== Protein SLFN14 (Slfn14), Mus musculus ==

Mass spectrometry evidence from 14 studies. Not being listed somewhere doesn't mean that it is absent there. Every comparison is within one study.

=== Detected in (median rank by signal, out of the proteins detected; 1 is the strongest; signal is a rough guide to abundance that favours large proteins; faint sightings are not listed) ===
reticulocytes  #330 of 2000 (1 study)
saliva  #430 of 2700 (1 study)
fetal liver HSPCs  #880 of 3800 (1 study)
stomach  #1700 of 7100 (1 study)
bone marrow  #2000 of 6200 (3 studies, 1700 to 4800)
pelvis  #3900 of 6100 (1 study)
spleen  #4700 of 8100 (7 studies, 2300 to 5600)
NIH-3T3 cells  #3900 of 5700 (1 study)
femur  #4200 of 6200 (1 study)
forearm bone  #4300 of 6400 (1 study)

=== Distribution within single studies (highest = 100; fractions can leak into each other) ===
kidney 100, stomach 96, bone marrow 36, spleen 32, down to lung 12

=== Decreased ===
8 weeks vs 4 weeks of age — spleen of C57BL/6J mice — 2× (n=10)